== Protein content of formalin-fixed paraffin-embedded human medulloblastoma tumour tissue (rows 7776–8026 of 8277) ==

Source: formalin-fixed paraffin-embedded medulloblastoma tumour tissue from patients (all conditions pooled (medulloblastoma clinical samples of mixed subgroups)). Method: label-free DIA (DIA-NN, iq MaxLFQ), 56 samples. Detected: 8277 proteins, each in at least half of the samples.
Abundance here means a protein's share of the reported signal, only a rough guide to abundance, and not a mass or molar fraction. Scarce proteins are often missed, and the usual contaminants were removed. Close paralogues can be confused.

rank	symbol	name	abundance (ppm)
7776	DNAL1	Dynein axonemal light chain 1	4.1
7777	TSPYL5	Testis-specific Y-encoded-like protein 5	4.1
7778	STK3	Serine/threonine-protein kinase 3	4.1
7779	KIF7	Kinesin-like protein KIF7	4.1
7780	SUCO	SUN domain-containing ossification factor	4.1
7781	PLAT	Tissue-type plasminogen activator	4.1
7782	DUSP26	Dual specificity protein phosphatase 26	4.1
7783	PTPRU	Receptor-type tyrosine-protein phosphatase U	4.1
7784	ATXN7	Ataxin-7	4.1
7785	TMEM178B	Transmembrane protein 178B	4.1
7786	SLC25A19	Mitochondrial thiamine pyrophosphate carrier	4.1
7787	STK11	Serine/threonine-protein kinase STK11	4.1
7788	COMMD8	COMM domain-containing protein 8	4.1
7789	NUDT15	Nucleotide triphosphate diphosphatase NUDT15	4.1
7790	SEMA6A	Semaphorin-6A	4.1
7791	C6orf89	Bombesin receptor-activated protein C6orf89	4.1
7792	OSBPL10	Oxysterol-binding protein-related protein 10	4.1
7793	RNF126	E3 ubiquitin-protein ligase RNF126	4.1
7794	ARAP3	Arf-GAP with Rho-GAP domain, ANK repeat and PH domain-containing protein 3	4
7795	ZNF764	Zinc finger protein 764	4
7796	GPR158	Metabotropic glycine receptor	4
7797	MED28	Mediator of RNA polymerase II transcription subunit 28	4
7798	SLC25A40	Mitochondrial glutathione transporter SLC25A40	4
7799	ZHX3	Zinc fingers and homeoboxes protein 3	4
7800	AZI2	5-azacytidine-induced protein 2	4
7801	ZNF133	Zinc finger protein 133	4
7802	HERC3	Probable E3 ubiquitin-protein ligase HERC3	4
7803	GABPB1	GA-binding protein subunit beta-1	4
7804	NUF2	Kinetochore protein Nuf2	4
7805	KIF15	Kinesin-like protein KIF15	4
7806	PPP2R3B	Serine/threonine-protein phosphatase 2A regulatory subunit B'' subunit beta	4
7807	ISG20L2	Interferon-stimulated 20 kDa exonuclease-like 2	4
7808	APBA3	Amyloid-beta A4 precursor protein-binding family A member 3	4
7809	RND3	Rho-related GTP-binding protein RhoE	4
7810	STARD13	StAR-related lipid transfer protein 13	4
7811	ORC6	Origin recognition complex subunit 6	4
7812	ABRAXAS1	BRCA1-A complex subunit Abraxas 1	4
7813	IFNGR1	Interferon gamma receptor 1	3.9
7814	ARID5B	AT-rich interactive domain-containing protein 5B	3.9
7815	SNRK	SNF-related serine/threonine-protein kinase	3.9
7816	EFCAB14	EF-hand calcium-binding domain-containing protein 14	3.9
7817	KIF14	Kinesin-like protein KIF14	3.9
7818	PPP1R13B	Apoptosis-stimulating of p53 protein 1	3.9
7819	WWTR1	WW domain-containing transcription regulator protein 1	3.9
7820	RXRA	Retinoic acid receptor RXR-alpha	3.9
7821	CYREN	Cell cycle regulator of non-homologous end joining	3.9
7822	SEC14L4	SEC14-like protein 4	3.9
7823	IKZF5	Zinc finger protein Pegasus	3.9
7824	RIMS1	Regulating synaptic membrane exocytosis protein 1	3.9
7825	AFAP1L2	Actin filament-associated protein 1-like 2	3.9
7826	SLC25A15	Mitochondrial ornithine transporter 1	3.9
7827	ARHGAP28	Rho GTPase-activating protein 28	3.9
7828	SYNE3	Nesprin-3	3.8
7829	FILIP1L	Filamin A-interacting protein 1-like	3.8
7830	CHSY1	Chondroitin sulfate synthase 1	3.8
7831	SCARF2	Scavenger receptor class F member 2	3.8
7832	GRK3	G protein-coupled receptor kinase 3	3.8
7833	ATAD5	ATPase family AAA domain-containing protein 5	3.8
7834	NTAN1	Protein N-terminal asparagine amidohydrolase	3.8
7835	CNTN6	Contactin-6	3.8
7836	ARHGAP10	Rho GTPase-activating protein 10	3.8
7837	GPT2	Alanine aminotransferase 2	3.8
7838	ITPKC	Inositol-trisphosphate 3-kinase C	3.8
7839	ARL5B	ADP-ribosylation factor-like protein 5B	3.8
7840	LRRC25	Leucine-rich repeat-containing protein 25	3.8
7841	BLM	RecQ-like DNA helicase BLM	3.8
7842	CCDC186	Coiled-coil domain-containing protein 186	3.8
7843	RNF141	RING finger protein 141	3.8
7844	SIL1	Nucleotide exchange factor SIL1	3.8
7845	SHC1	SHC-transforming protein 1	3.7
7846	PRKN	E3 ubiquitin-protein ligase parkin	3.7
7847	ZFYVE21	Zinc finger FYVE domain-containing protein 21	3.7
7848	NPM3	Nucleoplasmin-3	3.7
7849	XYLT2	Xylosyltransferase 2	3.7
7850	NFKBIE	NF-kappa-B inhibitor epsilon	3.7
7851	MFHAS1	Malignant fibrous histiocytoma-amplified sequence 1	3.7
7852	DIS3L	DIS3-like exonuclease 1	3.7
7853	TUBE1	Tubulin epsilon chain	3.7
7854	RIN3	Ras and Rab interactor 3	3.7
7855	RCAN3	Calcipressin-3	3.7
7856	SEMA4G	Semaphorin-4G	3.7
7857	PNMA2	Paraneoplastic antigen Ma2	3.7
7858	ALG6	Dolichyl pyrophosphate Man9GlcNAc2 alpha-1,3-glucosyltransferase	3.7
7859	SNX16	Sorting nexin-16	3.7
7860	GRID2	Glutamate receptor ionotropic, delta-2	3.7
7861	COX7B	Cytochrome c oxidase subunit 7B, mitochondrial	3.7
7862	NGRN	Neugrin	3.7
7863	TGFB3	Transforming growth factor beta-3 proprotein	3.7
7864	TMEM135	Transmembrane protein 135	3.7
7865	NOS3	Nitric oxide synthase 3	3.7
7866	DNAAF9	Dynein axonemal assembly factor 9	3.7
7867	ZNF501	Zinc finger protein 501	3.7
7868	SELENOK	Selenoprotein K	3.7
7869	KEL	Kell blood group glycoprotein	3.7
7870	ST8SIA2	Alpha-2,8-sialyltransferase 8B	3.7
7871	CDH24	Cadherin-24	3.6
7872	REXO1	RNA exonuclease 1 homolog	3.6
7873	BECN1	Beclin-1	3.6
7874	LMO4	LIM domain transcription factor LMO4	3.6
7875	SLC15A2	Solute carrier family 15 member 2	3.6
7876	TMCO3	Transmembrane and coiled-coil domain-containing protein 3	3.6
7877	NDST1	Bifunctional heparan sulfate N-deacetylase/N-sulfotransferase 1	3.6
7878	MANBA	Beta-mannosidase	3.6
7879	RTL6	Retrotransposon Gag-like protein 6	3.6
7880	PLEKHH3	Pleckstrin homology domain-containing family H member 3	3.6
7881	RALGPS1	Ras-specific guanine nucleotide-releasing factor RalGPS1	3.6
7882	ERCC6L	DNA excision repair protein ERCC-6-like	3.6
7883	SLC9A1	Sodium/hydrogen exchanger 1	3.6
7884	NRXN3	Neurexin-3	3.6
7885	ZNF34	Zinc finger protein 34	3.6
7886	DUS1L	tRNA-dihydrouridine(16/17) synthase [NAD(P)(+)]-like	3.6
7887	SKAP2	Src kinase-associated phosphoprotein 2	3.6
7888	FOXJ3	Forkhead box protein J3	3.6
7889	ADGRV1	Adhesion G-protein coupled receptor V1	3.6
7890	ADNP2	Activity-dependent neuroprotector homeobox protein 2	3.6
7891	FGF13	Fibroblast growth factor 13	3.5
7892	STK17A	Serine/threonine-protein kinase 17A	3.5
7893	TESK2	Dual specificity testis-specific protein kinase 2	3.5
7894	PJA2	E3 ubiquitin-protein ligase Praja-2	3.5
7895	BCDIN3D	RNA 5'-monophosphate methyltransferase	3.5
7896	FES	Tyrosine-protein kinase Fes/Fps	3.5
7897	TRO	Trophinin	3.5
7898	AATK	Serine/threonine-protein kinase LMTK1	3.5
7899	NLK	Serine/threonine-protein kinase NLK	3.5
7900	ZFP37	Zinc finger protein 37 homolog	3.5
7901	FAM118A	Protein FAM118A	3.5
7902	UXS1	UDP-glucuronic acid decarboxylase 1	3.5
7903	MTRF1L	Peptide chain release factor 1-like, mitochondrial	3.5
7904	RLIG1	RNA ligase 1	3.5
7905	SOBP	Sine oculis-binding protein homolog	3.5
7906	PANX1	Pannexin-1	3.5
7907	SLC12A6	Solute carrier family 12 member 6	3.5
7908	TROAP	Tastin	3.5
7909	GRN	Progranulin	3.5
7910	AIF1	Allograft inflammatory factor 1	3.5
7911	LRP11	Low-density lipoprotein receptor-related protein 11	3.4
7912	ANKRD52	Serine/threonine-protein phosphatase 6 regulatory ankyrin repeat subunit C	3.4
7913	MED29	Mediator of RNA polymerase II transcription subunit 29	3.4
7914	RITA1	RBPJ-interacting and tubulin-associated protein 1	3.4
7915	FDX2	Ferredoxin-2, mitochondrial	3.4
7916	SMO	Protein smoothened	3.4
7917	BRIP1	Fanconi anemia group J protein	3.4
7918	DCAF15	DDB1- and CUL4-associated factor 15	3.4
7919	BCAR3	Breast cancer anti-estrogen resistance protein 3	3.4
7920	PRMT9	Protein arginine N-methyltransferase 9	3.4
7921	MTIF3	Translation initiation factor IF-3, mitochondrial	3.4
7922	ALOX12	Polyunsaturated fatty acid lipoxygenase ALOX12	3.4
7923	CNOT11	CCR4-NOT transcription complex subunit 11	3.4
7924	NCKAP5L	Nck-associated protein 5-like	3.4
7925	ABCC8	ATP-binding cassette sub-family C member 8	3.4
7926	ZNF205	Transcriptional repressor RHIT	3.4
7927	KCMF1	E3 ubiquitin-protein ligase KCMF1	3.4
7928	LMF1	Lipase maturation factor 1	3.4
7929	ECM2	Extracellular matrix protein 2	3.4
7930	C9orf40	Uncharacterized protein C9orf40	3.4
7931	PIK3CB	Phosphatidylinositol 4,5-bisphosphate 3-kinase catalytic subunit beta isoform	3.4
7932	PCDH8	Protocadherin-8	3.4
7933	LRRC49	Leucine-rich repeat-containing protein 49	3.3
7934	SGPP1	Sphingosine-1-phosphate phosphatase 1	3.3
7935	MTO1	5-taurinomethyluridine-[tRNA] synthase subunit MTO1, mitochondrial	3.3
7936	USP1	Ubiquitin carboxyl-terminal hydrolase 1	3.3
7937	ZNF568	Zinc finger protein 568	3.3
7938	DYNC2LI1	Cytoplasmic dynein 2 light intermediate chain 1	3.3
7939	IGLV4-60	Immunoglobulin lambda variable 4-60	3.3
7940	PDZD2	PDZ domain-containing protein 2	3.3
7941	DISP3	Protein dispatched homolog 3	3.3
7942	FCHO1	F-BAR domain only protein 1	3.3
7943	KIF3C	Kinesin-like protein KIF3C	3.3
7944	AK5	Adenylate kinase isoenzyme 5	3.3
7945	TEP1	Telomerase protein component 1	3.3
7946	RNF168	E3 ubiquitin-protein ligase RNF168	3.3
7947	MAP2K5	Dual specificity mitogen-activated protein kinase kinase 5	3.3
7948	DTL	Denticleless protein homolog	3.3
7949	SLC38A10	Solute carrier family 38 member 10	3.3
7950	ALOX5	Polyunsaturated fatty acid 5-lipoxygenase	3.3
7951	PMP2	Myelin P2 protein	3.2
7952	SESN3	Sestrin-3	3.2
7953	ZRANB3	DNA annealing helicase and endonuclease ZRANB3	3.2
7954	KCNMA1	Calcium-activated potassium channel subunit alpha-1	3.2
7955	FAM193B	Protein FAM193B	3.2
7956	MDGA1	MAM domain-containing glycosylphosphatidylinositol anchor protein 1	3.2
7957	BNIP2	BCL2/adenovirus E1B 19 kDa protein-interacting protein 2	3.2
7958	CDKN2D	Cyclin-dependent kinase 4 inhibitor D	3.2
7959	SLC38A3	Sodium-coupled neutral amino acid transporter 3	3.2
7960	CYB5D2	Neuferricin	3.2
7961	ZNF385A	Zinc finger protein 385A	3.2
7962	GPAM	Glycerol-3-phosphate acyltransferase 1, mitochondrial	3.2
7963	MAP3K10	Mitogen-activated protein kinase kinase kinase 10	3.2
7964	ENTR1	Endosome-associated-trafficking regulator 1	3.2
7965	PIGG	GPI ethanolamine phosphate transferase 2, catalytic subunit	3.2
7966	B3GNTL1	Queuosine-tRNA galactosyltransferase	3.2
7967	HDDC3	Guanosine-3',5'-bis(diphosphate) 3'-pyrophosphohydrolase MESH1	3.2
7968	RFX7	DNA-binding protein RFX7	3.2
7969	ALKBH8	tRNA (carboxymethyluridine(34)-5-O)-methyltransferase ALKBH8	3.2
7970	FPGS	Folylpolyglutamate synthase, mitochondrial	3.2
7971	ZNF407	Zinc finger protein 407	3.2
7972	TRIM37	E3 ubiquitin-protein ligase TRIM37	3.2
7973	ARMCX4	Armadillo repeat-containing X-linked protein 4	3.1
7974	CEP128	Centrosomal protein of 128 kDa	3.1
7975	SPIRE2	Protein spire homolog 2	3.1
7976	NDUFAF6	NADH dehydrogenase (ubiquinone) complex I, assembly factor 6	3.1
7977	ETV3	ETS translocation variant 3	3.1
7978	EXOC3L2	Exocyst complex component 3-like protein 2	3.1
7979	ALKBH6	Probable RNA/DNA demethylase ALKBH6	3.1
7980	FBXL3	F-box/LRR-repeat protein 3	3.1
7981	PTPRR	Receptor-type tyrosine-protein phosphatase R	3.1
7982	BTBD8	BTB/POZ domain-containing protein 8	3.1
7983	SIK2	Serine/threonine-protein kinase SIK2	3.1
7984	ASTN1	Astrotactin-1	3.1
7985	DIPK1B	Divergent protein kinase domain 1B	3.1
7986	MTERF4	Transcription termination factor 4, mitochondrial	3.1
7987	CD109	CD109 antigen	3.1
7988	SENP2	Sentrin-specific protease 2	3.1
7989	EPHA8	Ephrin type-A receptor 8	3.1
7990	ALKBH3	Alpha-ketoglutarate-dependent dioxygenase alkB homolog 3	3
7991	PRADC1	Protease-associated domain-containing protein 1	3
7992	ZBTB45	Zinc finger and BTB domain-containing protein 45	3
7993	CDC45	Cell division control protein 45 homolog	3
7994	CACNA1B	Voltage-dependent N-type calcium channel subunit alpha-1B	3
7995	PNPLA2	Patatin-like phospholipase domain-containing protein 2	3
7996	SVEP1	Sushi, von Willebrand factor type A, EGF and pentraxin domain-containing protein 1	3
7997	FOLR2	Folate receptor beta	3
7998	ENTPD2	Ectonucleoside triphosphate diphosphohydrolase 2	3
7999	XRCC3	DNA repair protein XRCC3	3
8000	TSEN2	tRNA-splicing endonuclease subunit Sen2	3
8001	CPLX1	Complexin-1	3
8002	AMER3	APC membrane recruitment protein 3	3
8003	MNT	Max-binding protein MNT	3
8004	TACC2	Transforming acidic coiled-coil-containing protein 2	3
8005	HEPH	Hephaestin	3
8006	FGD6	FYVE, RhoGEF and PH domain-containing protein 6	3
8007	CA10	Carbonic anhydrase-related protein 10	3
8008	SNED1	Sushi, nidogen and EGF-like domain-containing protein 1	3
8009	ARNT	Aryl hydrocarbon receptor nuclear translocator	3
8010	ZNF555	Zinc finger protein 555	2.9
8011	MRPS12	Small ribosomal subunit protein uS12m	2.9
8012	LMTK3	Serine/threonine-protein kinase LMTK3	2.9
8013	VGF	Neurosecretory protein VGF	2.9
8014	ANKRD16	Ankyrin repeat domain-containing protein 16	2.9
8015	ABHD17C	Alpha/beta hydrolase domain-containing protein 17C	2.9
8016	NEUROG1	Neurogenin-1	2.9
8017	USF1	Upstream stimulatory factor 1	2.9
8018	TTC3	E3 ubiquitin-protein ligase TTC3	2.9
8019	ESCO2	N-acetyltransferase ESCO2	2.9
8020	S100PBP	S100P-binding protein	2.9
8021	DUSP11	RNA/RNP complex-1-interacting phosphatase	2.9
8022	ZNF213	Zinc finger protein 213	2.9
8023	HUS1	Checkpoint protein HUS1	2.9
8024	SOX11	Transcription factor SOX-11	2.9
8025	ORC1	Origin recognition complex subunit 1	2.9
8026	ITFG2	KICSTOR complex protein ITFG2	2.9